## Protein content of Douglas fir (Pseudotsuga menziesii) xylem [1-370 of 2225]

Xylem, the water-conducting and wood-forming tissue, was collected from Douglas fir. Its total protein was extracted and analysed by label-free shotgun proteomics as part of a survey of twelve organs and tissues. Developing xylem cells lay down thick secondary walls that become lignified before the cells die.

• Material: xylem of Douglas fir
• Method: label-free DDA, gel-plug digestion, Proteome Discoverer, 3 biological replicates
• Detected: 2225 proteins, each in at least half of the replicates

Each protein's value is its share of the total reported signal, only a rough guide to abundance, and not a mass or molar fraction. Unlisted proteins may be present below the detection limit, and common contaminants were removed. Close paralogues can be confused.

rank	gene or accession	name	amount (ppm)
1	PSME_00031474-RA		170000
2	PSME_00037344-RA	17.6 kDa class I heat shock protein-like	140000
3	PSME_00004940-RA	stromal 70 kDa heat shock-related protein, chloroplastic-like	32000
4	PSME_00015394-RA	glyceraldehyde-3-phosphate dehydrogenase GAPCP2, chloroplastic	22000
5	PSME_00013040-RA	ATP synthase subunit beta, mitochondrial	9600
6	PSME_00024381-RA	GEM-like protein 5	8900
7	PSME_00044050-RA	peptidyl-prolyl cis-trans isomerase	7700
8	PSME_00037402-RA	peroxidase 4-like	6800
9	PSME_00022411-RA	not_annotated	6400
10	PSME_00002038-RA	protein disulfide-isomerase	6400
11	PSME_00026727-RA	peroxidase 36-like	6000
12	PSME_00009972-RA	glyceraldehyde-3-phosphate dehydrogenase, cytosolic	5900
13	PSME_00042619-RA	laccase-12	5200
14	PSME_00005557-RA	cucumber peeling cupredoxin	5200
15	PSME_00005924-RA	peroxidase A2-like	5100
16	PSME_00029137-RA	not_annotated	4900
17	PSME_00039819-RA	stress-related protein-like	4900
18	PSME_00037764-RA	peptidyl-prolyl cis-trans isomerase	4300
19	PSME_00039826-RA	probable fructose-bisphosphate aldolase 3, chloroplastic	4200
20	PSME_00010293-RA	apolipoprotein D	3900
21	PSME_00030801-RA	glycine-rich RNA-binding protein GRP1A-like	3800
22	PSME_00011955-RA	enolase 2	3800
23	PSME_00001072-RA	alcohol dehydrogenase-like	3700
24	PSME_00049016-RA	peroxidase 72-like	3400
25	PSME_00009233-RA	superoxide dismutase	3400
26	PSME_00017936-RA	dihydrolipoyllysine-residue acetyltransferase component 2 of pyruvate dehydrogenase complex, mitochondrial-like isoform X2	3300
27	PSME_00003121-RA	granule-bound starch synthase 1, chloroplastic/amyloplastic-like isoform X3	3300
28	PSME_00024738-RA	cationic peroxidase 1-like	3200
29	PSME_00016232-RA	endoglucanase 23-like	3100
30	PSME_00049080-RA	peroxidase 72-like	2900
31	PSME_00049252-RA	porin family protein	2800
32	PSME_00051002-RA	7-deoxyloganetin glucosyltransferase-like	2800
33	PSME_00005905-RA	serine carboxypeptidase-like protein	2500
34	PSME_00013238-RA	phosphoglucomutase, cytoplasmic 2	2500
35	PSME_00046263-RA	probable E3 ubiquitin-protein ligase ARI2	2400
36	PSME_00004177-RA	V-type proton ATPase catalytic subunit A	2400
37	PSME_00042167-RA	transketolase, chloroplastic	2300
38	PSME_00021428-RA	putative dihydroxy-acid dehydratase, mitochondrial	2100
39	PSME_00044294-RA	60S acidic ribosomal protein P0-like	2100
40	PSME_00012089-RA	phospholipase D alpha 1-like	2100
41	PSME_00050958-RA	acetylornithine aminotransferase, mitochondrial-like	2100
42	PSME_00006535-RA		2000
43	PSME_00055102-RA	probable S-adenosylmethionine-dependent methyltransferase At5g38100	2000
44	PSME_00055207-RA	heat shock cognate 70 kDa protein 2-like	2000
45	PSME_00037808-RA	mitochondrial outer membrane protein porin of 34 kDa	1900
46	PSME_00031401-RA	probable quinone oxidoreductase	1900
47	PSME_00019895-RA	malate dehydrogenase, mitochondrial-like	1900
48	PSME_00036395-RA	NADP-dependent glyceraldehyde-3-phosphate dehydrogenase-like	1800
49	PSME_00013127-RA	DEAD-box ATP-dependent RNA helicase 31-like	1800
50	PSME_00002216-RA	formin-like protein 5	1800
51	PSME_00010184-RA	triosphosphate isomerase-like protein	1800
52	PSME_00056717-RA	fasciclin-like arabinogalactan protein 8	1700
53	PSME_00005336-RA	dynamin-2A-like	1700
54	PSME_00017098-RA	nucleoside diphosphate kinase 1	1700
55	PSME_00030425-RA	Protein disulfide-isomerase	1700
56	PSME_00000452-RA	alcohol dehydrogenase class-3	1700
57	PSME_00032617-RA	aspartic proteinase nepenthesin-2-like	1700
58	PSME_00010622-RA	formin-like protein 20	1600
59	PSME_00044321-RA	isoflavone reductase-like protein	1600
60	PSME_00039818-RA	stress-related protein-like	1600
61	PSME_00046007-RA	alpha-1,4-glucan-protein synthase	1600
62	PSME_00052834-RA	malate dehydrogenase, chloroplastic-like isoform X1	1600
63	PSME_00027090-RA	dihydrolipoyllysine-residue succinyltransferase component of 2-oxoglutarate dehydrogenase complex 2, mitochondrial	1600
64	PSME_00018823-RA	ribulose-1,5-bisphosphate carboxylase/oxygenase large subunit (chloroplast)	1500
65	PSME_00043539-RA	plastid-lipid-associated protein, chloroplastic-like	1500
66	PSME_00028884-RA	heat shock 70 kDa protein 8	1500
67	PSME_00022272-RA	3-ketoacyl-acyl carrier protein synthase I isoform 1	1500
68	PSME_00055637-RA	heat shock protein, putative	1500
69	PSME_00001068-RA	fumarylacetoacetase-like	1400
70	PSME_00025843-RA	syntaxin-22-like	1400
71	PSME_00007668-RA	S-formylglutathione hydrolase	1400
72	PSME_00025791-RA	triosephosphate isomerase, chloroplastic	1400
73	PSME_00016707-RA	ubiquitin-activating enzyme E1 2	1400
74	PSME_00004400-RA	expansin-like A1	1400
75	PSME_00010490-RA	30S ribosomal protein S9, chloroplastic-like	1400
76	PSME_00019022-RA	cysteine synthase	1300
77	PSME_00023023-RA	2,3-bisphosphoglycerate-independent phosphoglycerate mutase	1300
78	PSME_00032107-RA	probable ADP-ribosylation factor GTPase-activating protein AGD5 isoform X1	1300
79	PSME_00010183-RA	Triosephosphate isomerase isoform 1	1300
80	PSME_00035901-RA	glycine-rich cell wall structural protein-like	1300
81	PSME_00023908-RA	stem-specific protein TSJT1-like	1300
82	PSME_00001070-RA	Alcohol dehydrogenase 1	1300
83	PSME_00007666-RA	40S ribosomal protein S20-2-like	1300
84	PSME_00038015-RA	ankyrin repeat domain-containing protein 2	1300
85	PSME_00037795-RA	membrane steroid-binding protein 2-like	1300
86	PSME_00027719-RA	uv excision repair protein rad23, putative	1200
87	PSME_00004273-RA	20 kDa chaperonin, chloroplastic-like	1200
88	PSME_00027074-RA	glucan endo-1,3-beta-glucosidase 8-like	1200
89	PSME_00003232-RA	isoflavone reductase-like protein	1200
90	PSME_00019501-RA	mitochondrial outer membrane protein porin of 36 kDa	1200
91	PSME_00044639-RA	40S ribosomal protein SA	1200
92	PSME_00026767-RA	glutamine synthetase cytosolic isozyme 1	1200
93	PSME_00050078-RA	small heat shock protein, chloroplastic-like	1200
94	PSME_00034140-RA	probable polygalacturonase isoform X2	1200
95	PSME_00037696-RA	Dihydrolipoamide acetyltransferase component of pyruvate dehydrogenase isoform 3	1200
96	PSME_00010853-RA	CO(2)-response secreted protease	1100
97	PSME_00012821-RA	Uncharacterized protein isoform 3	1100
98	PSME_00027607-RA	tubulin beta-1 chain	1100
99	PSME_00010844-RA	mitochondrial-processing peptidase subunit alpha-like	1100
100	PSME_00007922-RA	pectinesterase-like	1100
101	PSME_00000846-RA	D-3-phosphoglycerate dehydrogenase 1, chloroplastic	1100
102	PSME_00053040-RA	60S ribosomal L12-like protein	1100
103	PSME_00031568-RA	quinone oxidoreductase PIG3	1100
104	PSME_00016643-RA	8-hydroxygeraniol dehydrogenase-like	1000
105	PSME_00014266-RA	protein disulfide-isomerase like 2-1	1000
106	PSME_00042641-RA	fructose-bisphosphate aldolase 1, chloroplastic-like	1000
107	PSME_00008017-RA	poly(rC)-binding protein 1 isoform X1	1000
108	PSME_00004272-RA	20 kDa chaperonin, chloroplastic	1000
109	PSME_00018769-RA	ribulose 1,5-bisphosphate carboxylase/oxygenase large subunit	1000
110	PSME_00042401-RA	phosphoglycerate kinase, chloroplastic	1000
111	PSME_00006683-RA	caffeic acid 3-O-methyltransferase	990
112	PSME_00037309-RA	40S ribosomal protein S5	990
113	PSME_00040861-RA	superoxide dismutase	990
114	PSME_00032906-RA	20 kDa chaperonin, chloroplastic	990
115	PSME_00025463-RA	peptidyl-prolyl cis-trans isomerase CYP20-2, chloroplastic	960
116	PSME_00042042-RA	plastid lipid-associated protein 3, chloroplastic-like	960
117	PSME_00014937-RA	protein ASPARTIC PROTEASE IN GUARD CELL 2-like	930
118	PSME_00039380-RA	protein HOTHEAD-like isoform X1	930
119	PSME_00022861-RA	lysM and putative peptidoglycan-binding domain-containing protein 2-like	910
120	PSME_00016340-RA	alpha-mannosidase 2x	910
121	PSME_00005640-RA	glutathione peroxidase, putative	910
122	PSME_00030803-RA	nucleosome assembly protein 1	910
123	PSME_00023357-RA	2-hydroxyacyl-CoA lyase	890
124	PSME_00036632-RA	eukaryotic translation initiation factor isoform 4G-1-like	890
125	PSME_00056527-RA	enolase	880
126	PSME_00009881-RA	glucose-6-phosphate 1-dehydrogenase, cytoplasmic isoform	880
127	PSME_00012922-RA	probable NAD(P)H dehydrogenase (quinone) FQR1-like 1	880
128	PSME_00013602-RA	probable chalcone--flavonone isomerase 3	880
129	PSME_00047423-RA	auxin-repressed 12.5 kDa protein-like	880
130	PSME_00051003-RA	heat shock cognate 70 kDa protein 2	870
131	PSME_00030002-RA	phospho-2-dehydro-3-deoxyheptonate aldolase 2, chloroplastic	860
132	PSME_00000091-RA	dihydrolipoyl dehydrogenase, mitochondrial-like	850
133	PSME_00036731-RA	purple acid phosphatase 4-like	850
134	PSME_00024224-RA	2-methylene-furan-3-one reductase-like	850
135	PSME_00000728-RA	Proteasome subunit beta type-6	850
136	PSME_00046745-RA	malate dehydrogenase, mitochondrial-like	830
137	PSME_00039064-RA	proteasome subunit beta type-7-A	830
138	PSME_00039689-RA	malate dehydrogenase	810
139	PSME_00012512-RA	NAD-dependent malic enzyme 62 kDa isoform, mitochondrial	800
140	PSME_00013348-RA	O2 evolving complex 33kD family protein	800
141	PSME_00048212-RA		800
142	PSME_00003425-RA	naringenin,2-oxoglutarate 3-dioxygenase-like	800
143	PSME_00021228-RA	anthocyanidin reductase	790
144	PSME_00034333-RA	leucine aminopeptidase 1-like	780
145	PSME_00000629-RA	chorismate synthase, chloroplastic isoform X2	780
146	PSME_00054409-RA	Eukaryotic aspartyl protease family protein, putative isoform 4, partial	770
147	PSME_00008320-RA	probable pectinesterase/pectinesterase inhibitor 51	760
148	PSME_00034312-RA	putative phosphatidylglycerol/phosphatidylinositol transfer protein DDB_G0282179	750
149	PSME_00047616-RA	glutaredoxin	750
150	PSME_00041328-RA	poly(rC)-binding-like protein	750
151	PSME_00006168-RA	Diphosphomevalonate decarboxylase	750
152	PSME_00002058-RA	UTP--glucose-1-phosphate uridylyltransferase-like	750
153	PSME_00000350-RA	beta-fructofuranosidase 1-like	750
154	PSME_00016025-RA	peroxidase 12	740
155	PSME_00031945-RA	NAD(P)-binding rossmann-fold protein	740
156	PSME_00055424-RA	fruit protein pKIWI501-like	740
157	PSME_00018627-RA	lactoylglutathione lyase isoform X1	740
158	PSME_00001340-RA	succinate dehydrogenase	730
159	PSME_00015941-RA	glutathione S-transferase DHAR2-like	720
160	PSME_00001652-RA	NADH dehydrogenase	720
161	PSME_00015517-RA	small heat shock protein, chloroplastic-like	720
162	PSME_00016809-RA	pyruvate dehydrogenase E1 component subunit alpha, mitochondrial	710
163	PSME_00049067-RA	2-methylene-furan-3-one reductase-like	710
164	PSME_00003758-RA	ribulose 1,5-bisphosphate carboxylase/oxygenase large subunit (chloroplast)	700
165	PSME_00036537-RA	probable ribose-5-phosphate isomerase 3, chloroplastic	700
166	PSME_00021429-RA	dihydroxy-acid dehydratase, chloroplastic	690
167	PSME_00051599-RA	not_annotated	690
168	PSME_00047648-RA	LOW QUALITY PROTEIN: GDSL esterase/lipase At4g01130	690
169	PSME_00054411-RA	proteasome subunit alpha type-4	680
170	PSME_00007624-RA	N-terminal nucleophile aminohydrolases (Ntn hydrolases) superfamily protein isoform 1	680
171	PSME_00019283-RA	phosphoglucomutase, chloroplastic-like isoform X1	670
172	PSME_00018671-RA	RNA-binding family protein isoform 1	670
173	PSME_00027089-RA	dihydrolipoyllysine-residue succinyltransferase component of 2-oxoglutarate dehydrogenase complex 2, mitochondrial-like	660
174	PSME_00029904-RA	bifunctional aspartate aminotransferase and glutamate/aspartate-prephenate aminotransferase-like	660
175	PSME_00040849-RA	ATP synthase F1 subunit 1 (mitochondrion)	660
176	PSME_00054687-RA	guanine nucleotide-binding protein subunit beta-like protein	660
177	PSME_00021432-RA		660
178	PSME_00034007-RA	tetraspanin-3	650
179	PSME_00050271-RA	pyruvate kinase, cytosolic isozyme	650
180	PSME_00002336-RA	L-ascorbate peroxidase 2	650
181	PSME_00055415-RA	red chlorophyll catabolite reductase	650
182	PSME_00013765-RA	aldehyde dehydrogenase family 2 member B4, mitochondrial-like	640
183	PSME_00008711-RA	proteasome subunit alpha type-2-B	640
184	PSME_00004775-RA	peptide methionine sulfoxide reductase A1-like	630
185	PSME_00033711-RA	triosephosphate isomerase, chloroplastic	630
186	PSME_00000513-RA	protein DJ-1 homolog D-like isoform X2	620
187	PSME_00031932-RA	probable glucan endo-1,3-beta-glucosidase A6	610
188	PSME_00011481-RA	late embryogenesis abundant protein Lea14-A	610
189	PSME_00003538-RA	oxygen-evolving enhancer protein 2, chloroplastic	610
190	PSME_00011032-RA	gamma aminobutyrate transaminase 3, chloroplastic	610
191	PSME_00011261-RA	patellin-3-like	600
192	PSME_00018575-RA	KH domain-containing protein At4g18375	590
193	PSME_00033216-RA	glucose-1-phosphate adenylyltransferase	590
194	PSME_00008089-RA	ribulose bisphosphate carboxylase small chain clone 512-like	580
195	PSME_00027243-RA	heat shock 22K family protein	580
196	PSME_00007892-RA	3-hydroxyisobutyryl-CoA hydrolase-like protein 3, mitochondrial	570
197	PSME_00037095-RA	mitochondrial outer membrane protein porin 5	570
198	PSME_00042228-RA	granule-bound starch synthase 1, chloroplastic/amyloplastic-like isoform X3	560
199	PSME_00041840-RA	serine hydroxymethyltransferase 4	560
200	PSME_00024130-RA	mannosylglycoprotein endo-beta-mannosidase-like	560
201	PSME_00023288-RA	serine carboxypeptidase-like 45	560
202	PSME_00020389-RA	peroxidase 4-like	560
203	PSME_00042465-RA	uninformative	550
204	PSME_00001751-RA	UBP1-associated protein 2C-like	550
205	PSME_00002432-RA	ATPase family AAA domain-containing protein 3-like	550
206	PSME_00055738-RA	pathogenesis-related protein 5-like	550
207	PSME_00047708-RA	universal stress protein A-like protein	550
208	PSME_00019500-RA	aspartic proteinase A1-like	550
209	PSME_00032739-RA	KH domain-containing protein At4g18375-like	540
210	PSME_00046128-RA	anthocyanidin reductase	540
211	PSME_00000594-RA	putative 4-hydroxy-4-methyl-2-oxoglutarate aldolase 2	540
212	PSME_00049291-RA	profilin-1	530
213	PSME_00045008-RA	2-methylene-furan-3-one reductase-like	530
214	PSME_00017647-RA	cysteine synthase, chloroplastic/chromoplastic-like isoform X1	530
215	PSME_00004950-RA	Adenosine kinase 2	530
216	PSME_00002484-RA	pyrophosphate-dependent phosphofructokinase alpha subunit family protein	530
217	PSME_00018352-RA	tubulin beta chain	520
218	PSME_00048781-RA	aminoacylase-1 isoform X1	520
219	PSME_00008453-RA	heat shock 70 kDa protein-like	520
220	PSME_00024920-RA	IAA-amino acid hydrolase ILR1-like 6	510
221	PSME_00030271-RA	beta-D-xylosidase 4	510
222	PSME_00041186-RA	protein HOTHEAD-like isoform X1	510
223	PSME_00014373-RA	thiol protease aleurain-like	500
224	PSME_00002055-RA	pyruvate dehydrogenase E1 component subunit beta-2, mitochondrial	500
225	PSME_00015044-RA	universal stress protein A-like protein	500
226	PSME_00012043-RA	aldose 1-epimerase family protein	490
227	PSME_00033842-RA	eukaryotic translation initiation factor 3 subunit J-like	490
228	PSME_00037655-RA	GTP-binding nuclear protein Ran-A1	490
229	PSME_00010569-RA	proteasome subunit alpha type-3-like	490
230	PSME_00009870-RA	aspartate aminotransferase, chloroplastic	490
231	PSME_00000001-RA	Superoxide dismutase	480
232	PSME_00005636-RA	pyrophosphate--fructose 6-phosphate 1-phosphotransferase subunit beta	480
233	PSME_00023537-RA	14 kDa zinc-binding protein	480
234	PSME_00042951-RA	eukaryotic translation initiation factor 5A-2-like	470
235	PSME_00020743-RA	3-phosphoshikimate 1-carboxyvinyltransferase 2	470
236	PSME_00008314-RA	probable pectinesterase/pectinesterase inhibitor 51	470
237	PSME_00005810-RA	elongation factor 1-delta-like	470
238	PSME_00005464-RA	peroxiredoxin-2B-like	470
239	PSME_00002687-RA	L-ascorbate oxidase homolog	470
240	PSME_00016010-RA	phosphoserine aminotransferase 1, chloroplastic-like	460
241	PSME_00045047-RA	protein YLS2-like	460
242	PSME_00003779-RA	protein SSUH2 homolog isoform X1	460
243	PSME_00033236-RA	NADH dehydrogenase	460
244	PSME_00011437-RA	small heat shock protein, chloroplastic	450
245	PSME_00040603-RA	short-chain dehydrogenase reductase 2a-like	450
246	PSME_00037865-RA	endo-1,3	450
247	PSME_00013763-RA	chalcone synthase 1	450
248	PSME_00023602-RA	fructose-1,6-bisphosphatase, cytosolic	450
249	PSME_00023779-RA	probable phospholipid hydroperoxide glutathione peroxidase	440
250	PSME_00015054-RA	ATP-dependent zinc metalloprotease FTSH, chloroplastic	430
251	PSME_00000125-RA	monocopper oxidase-like protein SKU5	430
252	PSME_00029239-RA	Acid phosphatase 1 precursor, putative	430
253	PSME_00015081-RA	actin-7-like	430
254	PSME_00032468-RA	ubiquitin conjugating enzyme 8, E2	430
255	PSME_00053512-RA	3-oxo-Delta(4,5)-steroid 5-beta-reductase	430
256	PSME_00003827-RA	3-ketoacyl-CoA thiolase 2, peroxisomal	430
257	PSME_00048296-RA	protein HOTHEAD-like	430
258	PSME_00001582-RA	succinyl-CoA ligase	420
259	PSME_00048866-RA	aminoacylase-1 isoform X2	420
260	PSME_00033805-RA	cyanidin-3-O-glucoside 2-O-glucuronosyltransferase	410
261	PSME_00001196-RA	proteasome subunit beta type-5	410
262	PSME_00045055-RA	putative 4-hydroxy-4-methyl-2-oxoglutarate aldolase 3	410
263	PSME_00037425-RA	transaldolase-like protein	410
264	PSME_00042061-RA	NAD-dependent malic enzyme 62 kDa isoform, mitochondrial	410
265	PSME_00044756-RA	cysteine proteinase inhibitor 12-like	410
266	PSME_00020559-RA	40S ribosomal protein S27-2	400
267	PSME_00053956-RA	L-gulonolactone oxidase-like	400
268	PSME_00019859-RA	alpha-galactosidase	400
269	PSME_00037335-RA	protein RALF-like 33	400
270	PSME_00010125-RA	phenylalanine ammonia-lyase-like	400
271	PSME_00006653-RA	3-ketoacyl-CoA thiolase 2, peroxisomal isoform X1	390
272	PSME_00000209-RA	ATP-citrate synthase beta chain protein 2	390
273	PSME_00037656-RA	31 kDa ribonucleoprotein, chloroplastic-like	390
274	PSME_00000147-RA	aldo-keto reductase family 4 member C9	390
275	PSME_00036946-RA	KH domain-containing protein At4g18375-like	390
276	PSME_00055640-RA	protein TORNADO 2	390
277	PSME_00047885-RA	erlin-2-B	390
278	PSME_00049689-RA	cationic peroxidase 1-like	390
279	PSME_00010903-RA	luminal-binding protein	390
280	PSME_00000063-RA	Late embryogenesis abundant protein Lea14-A, putative	380
281	PSME_00004962-RA	anthocyanidin reductase	380
282	PSME_00001765-RA	guanosine nucleotide diphosphate dissociation inhibitor 2	380
283	PSME_00031733-RA	cinnamoyl-CoA reductase 1	370
284	PSME_00013311-RA	RAB GTPase homolog B1C	370
285	PSME_00000764-RA	carbamoyl-phosphate synthase large chain, chloroplastic-like	370
286	PSME_00025265-RA	ankyrin repeat domain-containing protein 2	370
287	PSME_00044840-RA	extensin-2 isoform X1	370
288	PSME_00025090-RA	probable L-ascorbate peroxidase 4-like	370
289	PSME_00020361-RA	Neutral/alkaline non-lysosomal ceramidase isoform 2	370
290	PSME_00016870-RA	xylose isomerase-like	360
291	PSME_00004353-RA	ATP-dependent 6-phosphofructokinase 5, chloroplastic-like isoform X1	360
292	PSME_00026861-RA	pectinesterase-like	360
293	PSME_00051304-RA	actin-7-like isoform X1	360
294	PSME_00013486-RA	ATP synthase subunit gamma, mitochondrial	360
295	PSME_00033280-RA	importin alpha, putative	360
296	PSME_00028700-RA	dihydrofolate reductase-like	360
297	PSME_00004919-RA	chaperone protein ClpB3, mitochondrial	360
298	PSME_00048624-RA	transmembrane emp24 domain-containing protein p24beta3	360
299	PSME_00005860-RA	eukaryotic peptide chain release factor GTP-binding subunit, putative	360
300	PSME_00044328-RA	14-3-3-like protein	360
301	PSME_00003130-RA	stem-specific protein TSJT1-like	350
302	PSME_00019358-RA	allene oxide cyclase 2, chloroplastic	350
303	PSME_00029410-RA	Glycosyl hydrolase of Uncharacterized protein function (DUF1680), putative isoform 1	350
304	PSME_00000126-RA	methylmalonate-semialdehyde dehydrogenase	350
305	PSME_00037505-RA	translocon-associated protein subunit alpha-like	350
306	PSME_00017732-RA	coatomer subunit gamma-2	350
307	PSME_00032790-RA	formate--tetrahydrofolate ligase-like	350
308	PSME_00033089-RA	aldose 1-epimerase-like	340
309	PSME_00002998-RA	protein DA1-related 1	340
310	PSME_00024428-RA	E3 ubiquitin-protein ligase UPL2	340
311	PSME_00002552-RA	universal stress protein A-like protein	340
312	PSME_00016801-RA	mitochondrial dicarboxylate/tricarboxylate transporter DTC	340
313	PSME_00046256-RA	primary amine oxidase-like	340
314	PSME_00024073-RA		340
315	PSME_00046418-RA	Zinc-binding dehydrogenase family protein isoform 1	340
316	PSME_00028204-RA	3-demethylubiquinone-9 3-methyltransferase domain protein	340
317	PSME_00043603-RA	lipoxygenase homology domain-containing protein 1-like	340
318	PSME_00047208-RA	glycine-rich RNA-binding protein 3, mitochondrial	330
319	PSME_00012354-RA		330
320	PSME_00031818-RA	26S proteasome non-ATPase regulatory subunit 4 homolog	330
321	PSME_00012511-RA	NAD-dependent malic enzyme 62 kDa isoform, mitochondrial-like	330
322	PSME_00037903-RA	Carbonic anhydrase 2, CA2 isoform 1	330
323	PSME_00007302-RA	In2-1 protein	320
324	PSME_00007616-RA	40S ribosomal protein SA	320
325	PSME_00032340-RA	WEB family protein At5g55860	320
326	PSME_00018464-RA	malate dehydrogenase	320
327	PSME_00054428-RA	proteasome subunit alpha type-1-B	320
328	PSME_00051936-RA	IAA-amino acid hydrolase ILR1-like 6	320
329	PSME_00012675-RA	GDSL esterase/lipase At4g01130	320
330	PSME_00006584-RA	dihydropyrimidine dehydrogenase	320
331	PSME_00019526-RA	selenium-binding protein 1	320
332	PSME_00000112-RA	oligouridylate-binding protein 1-like isoform X2	320
333	PSME_00026950-RA	acetyl-CoA acetyltransferase, cytosolic 1	310
334	PSME_00029121-RA	outer envelope protein 61	310
335	PSME_00032969-RA	GEM-like 1	310
336	PSME_00038984-RA	diphosphomevalonate decarboxylase-like	310
337	PSME_00032055-RA	glyceraldehyde-3-phosphate dehydrogenase A, chloroplastic-like	310
338	PSME_00013947-RA	hsp70-Hsp90 organizing protein 3	310
339	PSME_00049163-RA	glycine-rich RNA-binding protein blt801-like	310
340	PSME_00053194-RA	phosphoserine aminotransferase 2, chloroplastic-like, partial	310
341	PSME_00003477-RA	probable protein phosphatase 2C 76	310
342	PSME_00010289-RA	succinate dehydrogenase	310
343	PSME_00009882-RA	glucose-6-phosphate 1-dehydrogenase, cytoplasmic isoform	310
344	PSME_00001427-RA	short-chain dehydrogenase/reductase family protein	310
345	PSME_00000860-RA	glutathione S-transferase L3-like isoform X1	300
346	PSME_00054279-RA	pathogenesis-related protein PR-4-like	300
347	PSME_00010083-RA	tropinone reductase homolog At1g07440-like isoform X1	300
348	PSME_00036951-RA	UBP1-associated protein 2A-like	300
349	PSME_00020557-RA	sucrase-related family protein	300
350	PSME_00009413-RA	ran-binding protein 1 homolog b	300
351	PSME_00022113-RA	diaminopimelate decarboxylase 1, chloroplastic	300
352	PSME_00033087-RA	outer envelope pore protein 24A, chloroplastic-like	290
353	PSME_00007414-RA	heat shock 70 kDa protein, mitochondrial	290
354	PSME_00025544-RA	putative glucose-6-phosphate 1-epimerase	290
355	PSME_00008710-RA	chaperonin CPN60-like 2, mitochondrial-like	290
356	PSME_00016651-RA	nascent polypeptide-associated complex subunit alpha-like protein 1	290
357	PSME_00010499-RA	nodal modulator 3	290
358	PSME_00033802-RA	clavaminate synthase-like protein At3g21360	290
359	PSME_00026776-RA	aspartic proteinase nepenthesin-1	290
360	PSME_00033903-RA	L-ascorbate peroxidase, cytosolic	290
361	PSME_00050657-RA	2-oxoacid-dependent dioxygenase	290
362	PSME_00004099-RA	cytochrome c oxidase subunit 5b-2, mitochondrial	290
363	PSME_00030056-RA	luminal-binding protein 5	290
364	PSME_00035611-RA	phosphoglucomutase, putative	290
365	PSME_00001496-RA	cyclase-associated protein 1	290
366	PSME_00019345-RA	LOW QUALITY PROTEIN: aconitate hydratase, cytoplasmic	290
367	PSME_00005306-RA	aconitate hydratase, cytoplasmic	290
368	PSME_00016811-RA	pyruvate dehydrogenase E1 component subunit alpha, mitochondrial-like	280
369	PSME_00050044-RA	thioredoxin H4-1	280
370	PSME_00040445-RA	poly(rC)-binding protein 4	280

A protein with no name in the database, which the study describes as chitinase-like (PSME_00031474), and a small class I heat-shock protein dominate the list. Many class III peroxidases (4-like, 36-like, A2-like, 72-like, cationic peroxidase 1-like) and laccase-12 rank high; both enzyme families oxidise monolignols during lignification of secondary walls. Fewer proteins were quantified in xylem than in most other organs.